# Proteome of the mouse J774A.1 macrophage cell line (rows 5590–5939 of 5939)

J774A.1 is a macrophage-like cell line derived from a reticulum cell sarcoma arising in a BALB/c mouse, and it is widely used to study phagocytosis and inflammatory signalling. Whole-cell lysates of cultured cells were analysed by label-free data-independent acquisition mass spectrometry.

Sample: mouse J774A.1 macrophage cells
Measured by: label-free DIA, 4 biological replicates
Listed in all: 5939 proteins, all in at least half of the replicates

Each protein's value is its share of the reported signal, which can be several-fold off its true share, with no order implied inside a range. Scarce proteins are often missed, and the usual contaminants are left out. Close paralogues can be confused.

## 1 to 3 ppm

| Gene name | Description |
| --- | --- |
| Acot11 | Acyl-coenzyme A thioesterase 11 |
| Aff1 | AF4/FMR2 family member 1 |
| Aftph | Aftiphilin |
| Agpat3 | 1-acyl-sn-glycerol-3-phosphate acyltransferase gamma |
| Aldh7a1 | Alpha-aminoadipic semialdehyde dehydrogenase |
| Angel2 | Protein angel homolog 2 |
| Ank1 | Ankyrin-1 |
| Ankrd11 | Ankyrin repeat domain-containing protein 11 |
| Ap1s2 | AP-1 complex subunit sigma-2 |
| Aplp2 | Amyloid beta precursor like protein 2 |
| Arhgap21 | Rho GTPase-activating protein 21 |
| Arl11 | ADP-ribosylation factor-like protein 11 |
| Armt1 | Damage-control phosphatase ARMT1 |
| Atg2b | Autophagy-related protein 2 homolog B |
| Atxn1 | Ataxin-1 |
| B3galt4 | Beta-1,3-galactosyltransferase 4 |
| Bag4 | BAG family molecular chaperone regulator 4 |
| Bclaf3 | BCLAF1 and THRAP3 family member 3 |
| Bsn | Protein bassoon |
| Cbx2 | Chromobox protein homolog 2 |
| Cd28 | T-cell-specific surface glycoprotein CD28 |
| Cd300a | CMRF35-like molecule 8 |
| Cdc42ep3 | Cdc42 effector protein 3 |
| Cdk19/Cdk8 | Cyclin-dependent kinase 19 |
| Cenpq | Centromere protein Q |
| Chek2 | Serine/threonine-protein kinase Chk2 |
| Clk2 | Dual specificity protein kinase CLK2 |
| Cpeb2 | Cytoplasmic polyadenylation element-binding protein 2 |
| Crbn | Protein cereblon |
| Crybg3 | Beta/gamma crystallin domain-containing protein 3 |
| Cyth2 | Cytohesin-2 |
| Dcaf11 | DDB1- and CUL4-associated factor 11 |
| Dcp2 | m7GpppN-mRNA hydrolase |
| Ddx55 | ATP-dependent RNA helicase DDX55 |
| Dennd1b | DENN domain-containing protein 1B |
| Depdc7 | DEP domain-containing protein 7 |
| Deptor | DEP domain-containing mTOR-interacting protein |
| Drosha | Ribonuclease 3 |
| Edrf1 | Erythroid differentiation-related factor 1 |
| Eme1 | Structure-specific endonuclease subunit EME1 |
| Fam107b | Protein FAM107B |
| Fam118a | Protein FAM118A |
| Fbxl8 | F-box/LRR-repeat protein 8 |
| Fbxo42 | F-box only protein 42 |
| Fer | Tyrosine-protein kinase Fer |
| Fkbp1b | Peptidyl-prolyl cis-trans isomerase FKBP1B |
| Gemin6 | Gem-associated protein 6 |
| Gnptg | N-acetylglucosamine-1-phosphotransferase subunit gamma |
| Haus7 | HAUS augmin-like complex subunit 7 |
| Hmbox1 | Homeobox-containing protein 1 |
| Hmces | Abasic site processing protein HMCES |
| Hoxc6 | Homeobox protein Hox-C6 |
| Ing3 | Inhibitor of growth protein 3 |
| Insr | Insulin receptor |
| Irf9 | Interferon regulatory factor 9 |
| Kctd10 | BTB/POZ domain-containing adapter for CUL3-mediated RhoA degradation protein 3 |
| Kdm4b | Lysine-specific demethylase 4B |
| Kifbp | KIF-binding protein |
| Kmt5b | Histone-lysine N-methyltransferase KMT5B |
| Lin54 | Protein lin-54 homolog |
| Maff | Transcription factor MafF |
| Map3k3 | Mitogen-activated protein kinase kinase kinase 3 |
| Mapk8 | Mitogen-activated protein kinase 8 |
| Med31 | Mediator of RNA polymerase II transcription subunit 31 |
| Mettl3 | N(6)-adenosine-methyltransferase catalytic subunit METTL3 |
| Mgrn1 | E3 ubiquitin-protein ligase MGRN1 |
| Miga2 | Mitoguardin 2 |
| Mkrn1 | E3 ubiquitin-protein ligase makorin-1 |
| Mms22l | Protein MMS22-like |
| Msl1 | Male-specific lethal 1 homolog |
| Mtnd4 | NADH-ubiquinone oxidoreductase chain 4 |
| Ndel1 | Nuclear distribution protein nudE-like 1 |
| Ndufaf6 | NADH dehydrogenase (ubiquinone) complex I, assembly factor 6 |
| Nf1 | Neurofibromin |
| Nipa1 | Magnesium transporter NIPA1 |
| Pagr1a | PAXIP1-associated glutamate-rich protein 1A |
| Pask | PAS domain-containing serine/threonine-protein kinase |
| Pex1 | Peroxisomal ATPase PEX1 |
| Pfdn1 | Prefoldin subunit 1 |
| Phf12 | PHD finger protein 12 |
| Phf20l1 | PHD finger protein 20-like protein 1 |
| Phospho1 | Phosphoethanolamine/phosphocholine phosphatase |
| Phykpl | 5-phosphohydroxy-L-lysine phospho-lyase |
| Pi4k2b | Phosphatidylinositol 4-kinase type 2-beta |
| Pigx | GPI alpha-1,4-mannosyltransferase I, stabilizing subunit |
| Pik3r5 | Phosphoinositide 3-kinase regulatory subunit 5 |
| Plekha1 | Pleckstrin homology domain-containing family A member 1 |
| Plekhb2 | Pleckstrin homology domain-containing family B member 2 |
| Ppp1r12b | Protein phosphatase 1 regulatory subunit 12B |
| Psmg4 | Proteasome assembly chaperone 4 |
| Ptrh1 | Probable peptidyl-tRNA hydrolase |
| Q8C708 | Transmembrane protein C16orf54 homolog |
| Rab2b | Ras-related protein Rab-2B |
| Rad1 | Cell cycle checkpoint protein RAD1 |
| Rasa2 | Ras GTPase-activating protein 2 |
| Resf1 | Retroelement silencing factor 1 |
| Rest | RE1-silencing transcription factor |
| Rexo1 | RNA exonuclease 1 homolog |
| Rmdn1 | Regulator of microtubule dynamics protein 1 |
| Rmdn2 | Regulator of microtubule dynamics protein 2 |
| Rnf121 | E3 ubiquitin ligase Rnf121 |
| Rnf214 | RING finger protein 214 |
| Rufy2 | RUN and FYVE domain-containing protein 2 |
| Sbno2 | Protein strawberry notch homolog 2 |
| Sgo2a | Shugoshin 2A |
| Sh3pxd2a | SH3 and PX domain-containing protein 2A |
| Shfl | Shiftless antiviral inhibitor of ribosomal frameshifting protein homolog |
| Sidt2 | SID1 transmembrane family member 2 |
| Sik3 | Serine/threonine-protein kinase SIK3 |
| Slc25a16 | Solute carrier family 25 member 16 |
| Slc25a19 | Mitochondrial thiamine pyrophosphate carrier |
| Slc40a1 | Ferroportin |
| Snx10 | Sorting nexin-10 |
| Stx2 | Syntaxin-2 |
| Syn1 | Synapsin-1 |
| Taf10 | Transcription initiation factor TFIID subunit 10 |
| Tatdn1 | Deoxyribonuclease TATDN1 |
| Tbc1d2b | TBC1 domain family member 2B |
| Tcf12 | Transcription factor 12 |
| Tcf4 | Transcription factor 4 |
| Tgfbrap1 | Transforming growth factor-beta receptor-associated protein 1 |
| Ticrr | Treslin |
| Tinf2 | TERF1-interacting nuclear factor 2 |
| Tlr3 | Toll-like receptor 3 |
| Tlr4 | Toll-like receptor 4 |
| Tmem175 | Endosomal/lysosomal proton channel TMEM175 |
| Tmem179b | Transmembrane protein 179B |
| Tnfrsf22 | Tumor necrosis factor receptor superfamily member 22 |
| Tnks1bp1 | 182 kDa tankyrase-1-binding protein |
| Trappc10 | Trafficking protein particle complex subunit 10 |
| Trim3 | Tripartite motif-containing protein 3 |
| Trmt13 | tRNA:m(4)X modification enzyme TRM13 homolog |
| Trpm7 | Transient receptor potential cation channel subfamily M member 7 |
| Tsr2 | Pre-rRNA-processing protein TSR2 homolog |
| Tti1 | TELO2-interacting protein 1 homolog |
| Txn2 | Thioredoxin, mitochondrial |
| Txnl4a | Thioredoxin-like protein 4A |
| Tyw5 | tRNA wybutosine-synthesizing protein 5 |
| Ubxn8 | UBX domain-containing protein 8 |
| Unc119b | Protein unc-119 homolog B |
| Unk | RING finger protein unkempt homolog |
| Urgcp | Up-regulator of cell proliferation |
| Usp34 | Ubiquitin carboxyl-terminal hydrolase 34 |
| Usp38 | Ubiquitin carboxyl-terminal hydrolase 38 |
| Vps37b | Vacuolar protein sorting-associated protein 37B |
| Wdr13 | WD repeat-containing protein 13 |
| Wdr44 | WD repeat-containing protein 44 |
| Wdr54 | WD repeat-containing protein 54 |
| Wee1 | Wee1-like protein kinase |
| Zbtb7b | Zinc finger and BTB domain-containing protein 7B |
| Zfyve21 | Zinc finger FYVE domain-containing protein 21 |
| Znf428 | Zinc finger protein 428 |
| Znf652 | Zinc finger protein 652 |
| Znf703 | Zinc finger protein 703 |

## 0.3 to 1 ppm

| Gene | Protein |
| --- | --- |
| Adgrl2 | Adhesion G protein-coupled receptor L2 |
| Adnp2 | Activity-dependent neuroprotector homeobox protein 2 |
| Afg1l | AFG1-like ATPase |
| Aggf1 | Angiogenic factor with G patch and FHA domains 1 |
| Ago1 | Protein argonaute-1 |
| Akna | Microtubule organization protein AKNA |
| Akt2 | RAC-beta serine/threonine-protein kinase |
| Alas1 | 5-aminolevulinate synthase, non-specific, mitochondrial |
| Alg1 | Chitobiosyldiphosphodolichol beta-mannosyltransferase |
| Alkbh8 | tRNA (carboxymethyluridine(34)-5-O)-methyltransferase ALKBH8 |
| Ankrd27 | Ankyrin repeat domain-containing protein 27 |
| Ap5z1 | AP-5 complex subunit zeta-1 |
| Arhgef40 | Rho guanine nucleotide exchange factor 40 |
| Arid4b | AT-rich interactive domain-containing protein 4B |
| Arl15 | ADP-ribosylation factor-like protein 15 |
| Arl6 | ADP-ribosylation factor-like protein 6 |
| Atg4b | Cysteine protease ATG4B |
| Atxn7l3 | Ataxin-7-like protein 3 |
| B3gat3 | Galactosylgalactosylxylosylprotein 3-beta-glucuronosyltransferase 3 |
| B4galt6 | Beta-1,4-galactosyltransferase 6 |
| Birc5 | Baculoviral IAP repeat-containing protein 5 |
| Brms1l | Breast cancer metastasis-suppressor 1-like protein |
| Btd | Biotinidase |
| Ccdc91 | Coiled-coil domain-containing protein 91 |
| Ccne1 | G1/S-specific cyclin-E1 |
| Cdan1 | Codanin-1 |
| Cdk8 | Cyclin-dependent kinase 8 |
| Clasrp | CLK4-associating serine/arginine rich protein |
| Clcn6 | H(+)/Cl(-) exchange transporter 6 |
| Cmtr2 | Cap-specific mRNA (nucleoside-2'-O-)-methyltransferase 2 |
| Cramp1 | Protein cramped-like |
| Crlf2 | Cytokine receptor-like factor 2 |
| Daxx | Death domain-associated protein 6 |
| Diablo | Diablo IAP-binding mitochondrial protein |
| Dnah17 | Dynein axonemal heavy chain 17 |
| Dnajc5 | DnaJ homolog subfamily C member 5 |
| Dpcd | Protein DPCD |
| Dus1l | tRNA-dihydrouridine(16/17) synthase [NAD(P)(+)]-like |
| Eif4e3 | Eukaryotic translation initiation factor 4E type 3 |
| Emsy | BRCA2-interacting transcriptional repressor EMSY |
| Epn2 | Epsin-2 |
| Exo1 | Exonuclease 1 |
| Fam118b | Protein FAM118B |
| Fam241a | Uncharacterized protein FAM241A |
| Fam83d | Protein FAM83D |
| Fbrs | Probable fibrosin-1 |
| Fbxo6 | F-box only protein 6 |
| Ferry3 | FERRY endosomal RAB5 effector complex subunit 3 |
| Fgd4 | FYVE, RhoGEF and PH domain-containing protein 4 |
| Gabpb1 | GA-binding protein subunit beta-1 |
| Gamt | Guanidinoacetate N-methyltransferase |
| Gas2l3 | GAS2-like protein 3 |
| Gatc | Glutamyl-tRNA(Gln) amidotransferase subunit C, mitochondrial |
| Gna11 | Guanine nucleotide-binding protein subunit alpha-11 |
| Gnptab | N-acetylglucosamine-1-phosphotransferase subunits alpha/beta |
| Gorab | RAB6-interacting golgin |
| Gpbp1 | Vasculin |
| Gpn1 | GPN-loop GTPase 1 |
| Gpr89 | Golgi pH regulator |
| Gramd1b | Protein Aster-B |
| Gse1 | Genetic suppressor element 1 |
| Haspin | Serine/threonine-protein kinase haspin |
| Helz | Probable helicase with zinc finger domain |
| Hkdc1 | Hexokinase HKDC1 |
| Hrob | Homologous recombination OB-fold protein |
| Hus1 | Checkpoint protein HUS1 |
| Il10rb | Interleukin-10 receptor subunit beta |
| Jade3 | Protein Jade-3 |
| Kcnj2 | Inward rectifier potassium channel 2 |
| Kdm4a | Lysine-specific demethylase 4A |
| Kdm4c | Lysine-specific demethylase 4C |
| Kdm6a | Lysine-specific demethylase 6A |
| Kif13a | Kinesin-like protein KIF13A |
| Kptn | KICSTOR complex protein kaptin |
| Krit1 | Krev interaction trapped protein 1 |
| Lats1 | Serine/threonine-protein kinase LATS1 |
| Lrrc14 | Leucine-rich repeat-containing protein 14 |
| Lyrm9 | LYR motif-containing protein 9 |
| Maged1 | Melanoma-associated antigen D1 |
| Map3k11 | Mitogen-activated protein kinase kinase kinase 11 |
| Mboat7 | Membrane-bound acylglycerophosphatidylinositol O-acyltransferase MBOAT7 |
| Mbtd1 | MBT domain-containing protein 1 |
| Mcph1 | Microcephalin |
| Mertk | Tyrosine-protein kinase Mer |
| Mettl18 | Histidine protein methyltransferase 1 homolog |
| Mon1a | Vacuolar fusion protein MON1 homolog A |
| Mplkip | M-phase-specific PLK1-interacting protein |
| Mrm2 | rRNA methyltransferase 2, mitochondrial |
| Mterf3 | Transcription termination factor 3, mitochondrial |
| Mtfp1 | Mitochondrial fission process protein 1 |
| Mtfr1 | Mitochondrial fission regulator 1 |
| Mtfr2 | Mitochondrial fission regulator 2 |
| Myo19 | Unconventional myosin-XIX |
| Nacc2 | Nucleus accumbens-associated protein 2 |
| Ncoa2 | Nuclear receptor coactivator 2 |
| Nedd4l | E3 ubiquitin-protein ligase NEDD4-like |
| Nme6 | Nucleoside diphosphate kinase 6 |
| Nrcam | Neuronal cell adhesion molecule |
| Ostm1 | Osteopetrosis-associated transmembrane protein 1 |
| Papolg | Poly(A) polymerase gamma |
| Pde4dip | Myomegalin |
| Phospho2 | Pyridoxal phosphate phosphatase PHOSPHO2 |
| Pitpnc1 | Cytoplasmic phosphatidylinositol transfer protein 1 |
| Pja1 | E3 ubiquitin-protein ligase Praja-1 |
| Plcd3 | 1-phosphatidylinositol 4,5-bisphosphate phosphodiesterase delta-3 |
| Plod2 | Procollagen-lysine,2-oxoglutarate 5-dioxygenase 2 |
| Plpp1 | Phospholipid phosphatase 1 |
| Pnpla8 | Calcium-independent phospholipase A2-gamma |
| Polg | DNA polymerase subunit gamma-1 |
| Ppp1r13l | RelA-associated inhibitor |
| Pstk | L-seryl-tRNA(Sec) kinase |
| Ptgs2 | Prostaglandin G/H synthase 2 |
| Pusl1 | tRNA pseudouridine synthase-like 1 |
| Q8K039 | Uncharacterized protein KIAA1143 homolog |
| Rab23 | Ras-related protein Rab-23 |
| Rad17 | Cell cycle checkpoint protein RAD17 |
| Ralbp1 | RalA-binding protein 1 |
| Ripor1 | Rho family-interacting cell polarization regulator 1 |
| Rnft1 | E3 ubiquitin-protein ligase RNFT1 |
| Rpap2 | Putative RNA polymerase II subunit B1 CTD phosphatase Rpap2 |
| Rsrp1 | Arginine/serine-rich protein 1 |
| Sacs | Sacsin |
| Scap | Sterol regulatory element-binding protein cleavage-activating protein |
| Scnm1 | Sodium channel modifier 1 |
| Sema4d | Semaphorin-4D |
| Shprh | E3 ubiquitin-protein ligase SHPRH |
| Sirt4 | NAD-dependent protein lipoamidase sirtuin-4, mitochondrial |
| Ski | Ski oncogene |
| Slc26a11 | Sodium-independent sulfate anion transporter |
| Slc44a1 | Choline transporter-like protein 1 |
| Smad4 | Mothers against decapentaplegic homolog 4 |
| Spry2 | Protein sprouty homolog 2 |
| St8sia4 | CMP-N-acetylneuraminate-poly-alpha-2,8-sialyltransferase |
| Stard4 | StAR-related lipid transfer protein 4 |
| Stk38l | Serine/threonine-protein kinase 38-like |
| Taf1a | TATA box-binding protein-associated factor RNA polymerase I subunit A |
| Tars3 | Threonine--tRNA ligase 2, cytoplasmic |
| Tbc1d20 | TBC1 domain family member 20 |
| Tmbim6 | Bax inhibitor 1 |
| Tmem223 | Transmembrane protein 223 |
| Tp53 | Cellular tumor antigen p53 |
| Tpmt | Thiopurine S-methyltransferase |
| Traf3 | TNF receptor-associated factor 3 |
| Traf7 | E3 ubiquitin-protein ligase TRAF7 |
| Trerf1 | Transcriptional-regulating factor 1 |
| Tut4 | Terminal uridylyltransferase 4 |
| Ublcp1 | Ubiquitin-like domain-containing CTD phosphatase 1 |
| Ubp1 | Upstream-binding protein 1 |
| Uros | Uroporphyrinogen-III synthase |
| Usb1 | U6 snRNA phosphodiesterase 1 |
| Xiap | E3 ubiquitin-protein ligase XIAP |
| Xpr1 | Solute carrier family 53 member 1 |
| Zc3h10 | Zinc finger CCCH domain-containing protein 10 |
| Zc3hav1l | Zinc finger CCCH-type antiviral protein 1-like |
| Zfp809 | Zinc finger protein 809 |
| Zfyve16 | Zinc finger FYVE domain-containing protein 16 |
| Zfyve26 | Zinc finger FYVE domain-containing protein 26 |
| Zmat3 | Zinc finger matrin-type protein 3 |
| Znf318 | Zinc finger protein 318 |
| Znf451 | E3 SUMO-protein ligase ZNF451 |
| Znf740 | Zinc finger protein 740 |
| Znf787 | Zinc finger protein 787 |
| Znf865 | Zinc finger protein 865 |

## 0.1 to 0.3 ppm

| Gene | Protein |
| --- | --- |
| Armc5 | Armadillo repeat-containing protein 5 |
| Aspm | Abnormal spindle-like microcephaly-associated protein homolog |
| Atn1 | Atrophin-1 |
| Ccnb2 | G2/mitotic-specific cyclin-B2 |
| Cd33 | Myeloid cell surface antigen CD33 |
| Cdc45 | Cell division control protein 45 homolog |
| Cmip | C-Maf-inducing protein |
| Dennd1c | DENN domain-containing protein 1C |
| Dhx34 | Probable ATP-dependent RNA helicase DHX34 |
| E2f8 | Transcription factor E2F8 |
| Ext1 | Exostosin-1 |
| Fbxo7 | F-box only protein 7 |
| Foxp4 | Forkhead box protein P4 |
| Gins2 | DNA replication complex GINS protein PSF2 |
| Kif18a | Kinesin-like protein KIF18A |
| Klhdc2 | Kelch domain-containing protein 2 |
| Mt-Cyb | Cytochrome b |
| Nek3 | Serine/threonine-protein kinase Nek3 |
| Nfkbie | NF-kappa-B inhibitor epsilon |
| Phlda3 | Pleckstrin homology-like domain family A member 3 |
| Ppm1l | Protein phosphatase 1L |
| Rmi1 | RecQ-mediated genome instability protein 1 |
| Rnf41 | E3 ubiquitin-protein ligase NRDP1 |
| Samd9l | Sterile alpha motif domain-containing protein 9-like |
| Slc2a9 | Solute carrier family 2, facilitated glucose transporter member 9 |
| Synj2 | Synaptojanin-2 |
| Tbc1d24 | TBC1 domain family member 24 |
| Tbc1d31 | TBC1 domain family member 31 |
| Trim65 | E3 ubiquitin-protein ligase TRIM65 |
| Trmt112 | Multifunctional methyltransferase subunit TRM112-like protein |
| Zscan21 | Zinc finger and SCAN domain-containing protein 21 |

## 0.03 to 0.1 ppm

| Gene | Description |
| --- | --- |
| Ip6k1 | Inositol hexakisphosphate kinase 1 |
| L3hypdh | Trans-L-3-hydroxyproline dehydratase |